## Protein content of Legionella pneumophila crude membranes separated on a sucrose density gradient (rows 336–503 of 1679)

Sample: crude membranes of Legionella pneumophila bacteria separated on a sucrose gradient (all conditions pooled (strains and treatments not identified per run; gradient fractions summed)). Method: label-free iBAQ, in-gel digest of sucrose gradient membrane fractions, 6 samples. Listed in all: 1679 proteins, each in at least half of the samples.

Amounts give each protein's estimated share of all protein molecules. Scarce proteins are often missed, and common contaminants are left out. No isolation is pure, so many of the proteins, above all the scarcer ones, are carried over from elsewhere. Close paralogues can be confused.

| gene | accession | name | abundance (%) | detected in |
| --- | --- | --- | --- | --- |
| lpg1283 | Q5ZW05 | Lipoprotein NlpD | 0.038 | 6/6 |
| icd | Q5ZXB6 | Isocitrate dehydrogenase | 0.038 | 6/6 |
| lpg0562 | Q5ZY13 | PHA accumulation regulator DNA-binding N-terminal domain-containing protein | 0.038 | 6/6 |
| sidJ | Q5ZTK6 | Calmodulin-dependent glutamylase SidJ | 0.038 | 6/6 |
| pilQ | Q5ZX02 | Type IV pilus biogenesis protein PilQ | 0.037 | 6/6 |
| flgH | Q5ZW65 | Flagellar L-ring protein | 0.037 | 6/6 |
| nusA | Q5ZRV3 | Transcription termination/antitermination protein NusA | 0.037 | 6/6 |
| sspA | Q5ZS17 | Stringent starvation protein A | 0.036 | 6/6 |
| lpg2164 | Q5ZTJ7 | Uncharacterized protein | 0.036 | 6/6 |
| lpg2419 | Q5ZSU7 | Opacity protein and related surface antigens | 0.036 | 6/6 |
| fis | Q5ZY31 | DNA binding protein Fis | 0.036 | 6/6 |
| lpg1698 | Q5ZUU4 | RNA chaperone ProQ | 0.036 | 6/6 |
| lpg2265 | Q5ZT97 | Acyltransferase | 0.035 | 6/6 |
| lpg2275 | Q5ZT87 | DUF541 domain-containing protein | 0.035 | 6/6 |
| legC7 | Q5ZT67 | Inclusion membrane protein A | 0.035 | 6/6 |
| lpg0184 | Q5ZZ27 | ABC sugar transporter, periplasmic sugar binding protein | 0.035 | 6/6 |
| lpg0499 | Q5ZY73 | Carboxy-terminal protease | 0.035 | 6/6 |
| pilP | Q5ZX03 | Type IV pilus biogenesis protein PilP | 0.034 | 6/6 |
| dedE | Q5ZVU6 | Colicin V | 0.034 | 6/6 |
| ugpC | Q5ZUR4 | sn-glycerol-3-phosphate transport, ATP binding protein | 0.034 | 6/6 |
| lpg0269 | Q5ZYU2 | Helicase HerA-like C-terminal domain-containing protein | 0.034 | 6/6 |
| surA | Q5ZYR3 | Chaperone SurA | 0.034 | 6/6 |
| lpg0370 | Q5ZYK2 | Oligoketide cyclase/lipid transporter protein | 0.033 | 6/6 |
| vacB | Q5ZZB9 | Ribonuclease R | 0.033 | 6/6 |
| pmtA | Q5ZTK3 | Phosphatidylethanolamine N-methyltransferase | 0.033 | 6/6 |
| lpg1329 | Q5ZVW0 | SPOR domain-containing protein | 0.033 | 6/6 |
| grpE | Q5ZTY2 | Protein GrpE | 0.033 | 6/6 |
| icmX | Q5ZS30 | IcmX (IcmY) | 0.033 | 4/6 |
| lpg0653 | Q5ZXS8 | Major facilitator family transporter | 0.033 | 6/6 |
| lpg1751 | Q5ZUP2 | Type IV secretion protein Dot | 0.033 | 6/6 |
| lpg2825 | Q5ZRQ5 | Cold shock protein CspE | 0.033 | 6/6 |
| aceE | Q5ZVD6 | Pyruvate dehydrogenase E1 component | 0.032 | 6/6 |
| lpg2512 | Q5ZSK5 | Efflux pump membrane transporter | 0.032 | 6/6 |
| lpg0411 | Q5ZYG1 | Cytochrome c oxidase assembly protein | 0.032 | 6/6 |
| lpg1381 | Q5ZVQ9 | Aldehyde dehydrogenase | 0.032 | 6/6 |
| lpg2807 | Q5ZRS3 | Patatin family protein | 0.032 | 6/6 |
| lpg0652 | Q5ZXS9 | Major facilitator family transporter | 0.032 | 6/6 |
| lpg2834 | Q5ZRP6 | Transcription accessory protein | 0.032 | 6/6 |
| lpg0091 | Q5ZZC0 | Conserved domain protein | 0.032 | 6/6 |
| yfdZ | Q5ZVI1 | Aminotransferase | 0.032 | 6/6 |
| lpg0966 | Q5ZWW8 | Nucleoside-diphosphate sugar epimerases | 0.031 | 6/6 |
| lpg0018 | Q5ZZJ2 | Outer membrane efflux protein | 0.031 | 6/6 |
| lpg1062 | Q5ZWM3 | TPR repeat protein | 0.031 | 6/6 |
| lpg2478 | Q5ZSN9 | Glycosyltransferase, group 2 family protein (Glycan biosynthesis) | 0.031 | 6/6 |
| htpG | Q5ZVS1 | Chaperone protein HtpG | 0.031 | 6/6 |
| mreC | Q5ZXC0 | Cell shape-determining protein MreC | 0.031 | 6/6 |
| lpg0926 | Q5ZX07 | Uncharacterized protein | 0.031 | 6/6 |
| legC6 | Q5ZV52 | Coiled-coil-containing protein | 0.03 | 6/6 |
| prkA | Q5ZRS0 | Serine protein kinase | 0.03 | 6/6 |
| lpg0748 | Q5ZXI3 | LPS biosynthesis protein, PseA-like | 0.03 | 6/6 |
| trxA | Q5ZRE7 | Thioredoxin | 0.03 | 6/6 |
| sucC | Q5ZY39 | Succinate--CoA ligase | 0.03 | 6/6 |
| phaB | Q5ZY15 | Acetyoacetyl CoA reductase | 0.029 | 6/6 |
| lpg0107 | Q5ZZA4 | DUF155 domain-containing protein | 0.029 | 6/6 |
| lpg0919 | Q5ZX14 | Transmembrane protein | 0.029 | 6/6 |
| lpg2136 | Q5ZTM5 | Chemiosmotic efflux system protein C (CzcC) | 0.029 | 6/6 |
| lpg0821 | Q5ZXB1 | Lipopolysaccharide biosynthesis glycosyltransferase | 0.029 | 6/6 |
| lpg1167 | Q5ZWB8 | Nucleotide-binding protein lpg1167 | 0.029 | 6/6 |
| lpg0500 | Q5ZY72 | Peptidase, M23/M37 family | 0.029 | 6/6 |
| frr | Q5ZUT1 | Ribosome-recycling factor | 0.029 | 6/6 |
| cpxA | Q5ZVK3 | Sensor histidine kinase CpxA | 0.028 | 6/6 |
| cl | Q5ZXB4 | ATP binding protease component ClpA | 0.028 | 6/6 |
| pcoA | Q5ZWQ0 | Copper efflux ATPase | 0.028 | 6/6 |
| lpg0643 | Q5ZXT8 | UPF0761 membrane protein lpg0643 | 0.028 | 6/6 |
| icmD | Q5ZYB8 | IcmD (DotP) | 0.028 | 4/6 |
| lpg0058 | Q5ZZF2 | Methylamine utilization protein MauE | 0.028 | 6/6 |
| yaeL | Q5ZY67 | Zinc metalloprotease | 0.028 | 6/6 |
| dotL | Q5ZYC6 | Type 4 coupling protein DotL | 0.028 | 4/6 |
| ccmE | Q5ZX72 | Cytochrome c-type biogenesis protein CcmE | 0.027 | 6/6 |
| lpg2272 | Q5ZT90 | Transmembrane protein | 0.027 | 6/6 |
| lpg1794 | Q5ZUK4 | Oxidoreductase (L-gululonolactone oxidase) | 0.027 | 6/6 |
| lpg0663 | Q5ZXR8 | Soluble lytic murein transglycosylase | 0.027 | 6/6 |
| lpg1482 | Q5ZVF8 | Phosphatase | 0.026 | 6/6 |
| lpg0617 | Q5ZXW4 | Major outer membrane protein | 0.026 | 6/6 |
| lpg0474 | Q5ZY98 | CDP-diacylglycerol-serine-O-phosphatidyltransferase | 0.026 | 6/6 |
| ppa | Q5ZRW2 | Inorganic pyrophosphatase | 0.026 | 6/6 |
| lpg0662 | Q5ZXR9 | Multidrug efflux MFS outer membrane protein (RND family) | 0.026 | 6/6 |
| cyaA4 | Q5ZWF5 | Adenylate cyclase | 0.026 | 6/6 |
| lpg0788 | Q5ZXE3 | DUF1574 domain-containing protein | 0.026 | 6/6 |
| yhiP | Q5ZRS5 | Peptide transport protein, POT family | 0.026 | 6/6 |
| dotA | Q5ZS33 | DotA | 0.025 | 4/6 |
| lpg0518 | Q5ZY54 | Type IV secretion protein Dot | 0.025 | 6/6 |
| psd | Q5ZRA9 | Phosphatidylserine decarboxylase proenzyme | 0.025 | 6/6 |
| lpg1560 | Q5ZV80 | Dihydrolipoamide acetyltransferase component of pyruvate dehydrogenase complex | 0.025 | 6/6 |
| gst | Q5ZU99 | Glutathione S-transferase | 0.025 | 6/6 |
| lpg0043 | Q5ZZG7 | Bestrophin, RFP-TM, chloride channel | 0.025 | 6/6 |
| lpg0021 | Q5ZZI9 | Alpha helix protein | 0.025 | 6/6 |
| gltA | Q5ZVM5 | Citrate synthase | 0.025 | 6/6 |
| lpg0122 | Q5ZZ89 | ABC transporter, ATP binding protein | 0.024 | 6/6 |
| lpg1036 | Q5ZWP9 | Outer membrane lipoprotein | 0.024 | 6/6 |
| lpg0187 | Q5ZZ24 | Zinc metalloprotein | 0.024 | 6/6 |
| gcvPB | Q5ZZ97 | Probable glycine dehydrogenase (decarboxylating) subunit 2 | 0.024 | 6/6 |
| lpg1682 | Q5ZUW0 | Oxidoreductase, short chain dehydrogenase/reductase family | 0.024 | 6/6 |
| lpg0463 | Q5ZYA9 | Biotin carboxyl carrier protein of acetyl-CoA carboxylase | 0.024 | 6/6 |
| icmW | Q5ZS31 | Type 4 adapter protein IcmW | 0.024 | 3/6 |
| lpg0842 | Q5ZX90 | Toluene tolerance protein Ttg2B | 0.024 | 6/6 |
| ftsE | Q5ZS50 | Cell division ATP-binding protein FtsE | 0.023 | 6/6 |
| fadB | Q5ZVT8 | 3-hydroxyacyl CoA dehydrogenase oxidoreductase protein | 0.023 | 6/6 |
| glnS | Q5ZVY2 | Glutamine--tRNA ligase | 0.023 | 6/6 |
| lpg0771 | Q5ZXG0 | Uncharacterized protein | 0.023 | 6/6 |
| pagP | Q5ZZI5 | Lipid A acyltransferase PagP | 0.023 | 6/6 |
| lpg1738 | Q5ZUQ5 | Autotransporter domain-containing protein | 0.023 | 6/6 |
| gap | Q5ZZ73 | Glyceraldehyde-3-phosphate dehydrogenase | 0.023 | 6/6 |
| lpg1627 | Q5ZV15 | Putative secreted protein | 0.023 | 6/6 |
| lpg0558 | Q5ZY17 | Stearoyl-CoA-9-desaturase | 0.023 | 6/6 |
| lptD | Q5ZYR4 | LPS-assembly protein LptD | 0.023 | 6/6 |
| rlmE | Q5ZRT1 | Ribosomal RNA large subunit methyltransferase E | 0.022 | 6/6 |
| lpg1581 | Q5ZV59 | NAD-glutamate dehydrogenase | 0.022 | 6/6 |
| rpoS | Q5ZW04 | RNA polymerase sigma factor RpoS | 0.022 | 6/6 |
| sucD | Q5ZY38 | Succinate--CoA ligase | 0.022 | 6/6 |
| ubiB | Q5ZRH7 | Probable protein kinase UbiB | 0.022 | 6/6 |
| enhB | Q5ZS79 | Enhanced entry protein EnhB | 0.022 | 6/6 |
| nrdR | Q5ZXK5 | Transcriptional repressor NrdR | 0.022 | 6/6 |
| hemH | Q5ZYE7 | Ferrochelatase | 0.022 | 6/6 |
| lpg2637 | Q5ZS82 | Uncharacterized protein | 0.022 | 6/6 |
| acn | P37032 | Aconitate hydratase A | 0.022 | 6/6 |
| lpg2208 | Q5ZTF4 | Zinc-type alcohol dehydrogenase-like protein | 0.022 | 6/6 |
| infB | Q5ZRV4 | Translation initiation factor IF-2 | 0.022 | 6/6 |
| lpg1294 | Q5ZVZ4 | Membrane bound lytic murein transglycosylase D | 0.022 | 6/6 |
| pyrD | Q5ZUH7 | Dihydroorotate dehydrogenase (quinone) | 0.022 | 6/6 |
| dotM | Q5ZYC7 | Type 4 apparatus protein DotM | 0.022 | 3/6 |
| lpg0381 | Q5ZYJ1 | DUF4442 domain-containing protein | 0.022 | 6/6 |
| lpg1291 | Q5ZVZ7 | Two component sensor kinase | 0.022 | 6/6 |
| lpg1468 | Q5ZVH2 | DUF4189 domain-containing protein | 0.022 | 6/6 |
| lpg0955 | Q5ZWX9 | Transmembrane protein | 0.022 | 6/6 |
| lpg0829 | Q5ZXA3 | Two component histidine kinase, GGDEF domain protein/EAL domain protein | 0.022 | 6/6 |
| lpg1477 | Q5ZVG3 | Transmembrane protein | 0.022 | 6/6 |
| lpxD1 | Q5ZZB1 | UDP-3-O-acylglucosamine N-acyltransferase 1 | 0.021 | 6/6 |
| accC | Q5ZYB0 | Biotin carboxylase | 0.021 | 6/6 |
| lpg1561 | Q5ZV79 | Potassium efflux system KefA | 0.021 | 6/6 |
| lpg1335 | Q5ZVV5 | Major facilitator family transporter (Permease) | 0.021 | 6/6 |
| lpg2214 | Q5ZTE8 | Nucleoside-diphosphate sugar epimerase | 0.021 | 6/6 |
| clpP | Q5ZUD9 | ATP-dependent Clp protease proteolytic subunit | 0.021 | 6/6 |
| dcd | Q5ZRC6 | dCTP deaminase | 0.021 | 6/6 |
| gcdH | Q5ZSD9 | Glutaryl CoA dehydrogenase | 0.021 | 6/6 |
| secE | Q5ZYQ6 | Protein translocase subunit SecE | 0.021 | 6/6 |
| lpg2842 | Q5ZRN8 | PhoH protein (Phosphate starvation inducible protein) | 0.021 | 6/6 |
| corA | Q5ZRK3 | Magnesium transport protein CorA | 0.021 | 6/6 |
| petB | Q5ZS15 | Cytochrome b | 0.021 | 6/6 |
| lpg0769 | Q5ZXG2 | Methyltransferase type 12 domain-containing protein | 0.02 | 6/6 |
| potA | Q5ZWE4 | Spermidine/putrescine import ATP-binding protein PotA | 0.02 | 6/6 |
| mraY | Q5ZSA2 | Phospho-N-acetylmuramoyl-pentapeptide-transferase | 0.02 | 6/6 |
| lpg1394 | Q5ZVP6 | Malonyl CoA-acyl carrier protein transacylase | 0.02 | 6/6 |
| lpg1874 | Q5ZUD0 | Type II secretion system protein L | 0.02 | 6/6 |
| fabG | Q5ZVP5 | 3-oxoacyl-(Acyl carrier protein) reductase | 0.02 | 6/6 |
| rph | Q5ZTZ6 | Ribonuclease PH | 0.02 | 6/6 |
| lpg0081 | Q5ZZD0 | Type IV secretion protein Dot | 0.02 | 6/6 |
| lpg1638 | Q5ZV04 | Drug:proton antiporter | 0.02 | 6/6 |
| lpg0066 | Q5ZZE4 | Phosphoribosylglycinamide synthetase ATP-grasp (A) domain protein | 0.019 | 6/6 |
| pgsA | Q5ZT72 | CDP-diacylglycerol--glycerol-3-phosphate 3-phosphatidyltransferase | 0.019 | 6/6 |
| rbfA | Q5ZRV5 | Ribosome-binding factor A | 0.019 | 6/6 |
| lpg1585 | Q5ZV55 | Enhanced entry protein EnhB | 0.019 | 6/6 |
| lpg2529 | Q5ZSI8 | Dot/Icm T4SS effector | 0.019 | 6/6 |
| metK | Q5ZTY6 | S-adenosylmethionine synthase | 0.019 | 6/6 |
| lpg0257 | Q5ZYV4 | Multidrug resistance secretion protein | 0.019 | 6/6 |
| metN | Q5ZUG5 | Methionine import ATP-binding protein MetN | 0.019 | 6/6 |
| lpg1836 | Q5ZUG2 | Coiled coil domain protein | 0.019 | 6/6 |
| lpg1320 | Q5ZVW8 | Type II protein secretion LspD | 0.019 | 6/6 |
| lpg1814 | Q5ZUI4 | Uncharacterized protein | 0.019 | 6/6 |
| lpg1148 | Q5ZWD7 | Legionella ubiquitin-specific protease A domain-containing protein | 0.019 | 6/6 |
| phbC | Q5ZTA2 | PHA synthase | 0.019 | 6/6 |
| lpg2279 | Q5ZT83 | Fumarylacetoacetate hydrolase | 0.018 | 6/6 |
| lpg0015 | Q5ZZJ5 | Multidrug resistance protein | 0.018 | 6/6 |
| lpg1769 | Q5ZUM4 | Rhodanese domain protein | 0.018 | 6/6 |
| lpg0920 | Q5ZX13 | Phosphatidylglycerophosphatase B | 0.018 | 6/6 |
| lpg1512 | Q5ZVC8 | DedA/PAP2 domain protein | 0.018 | 6/6 |
| lpg0083 | Q5ZZC8 | Glutathione synthase/ribosomal protein S6 modification enzyme | 0.018 | 6/6 |
| lpg2105 | Q5ZTQ6 | Transmembrane protein | 0.018 | 6/6 |